# Sus scrofa 5-methylcytosine rRNA methyltransferase NSUN4 (NSUN4)

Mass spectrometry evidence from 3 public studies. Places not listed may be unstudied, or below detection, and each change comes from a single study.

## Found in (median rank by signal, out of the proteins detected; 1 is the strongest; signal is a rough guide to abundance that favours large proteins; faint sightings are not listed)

- anterior pituitary cells  no. 3300 of 6400 (1 study)
- pancreatic ductal organoids  no. 3700 of 8300 (1 study)
- granulosa cells  no. 2900 of 4300 (1 study)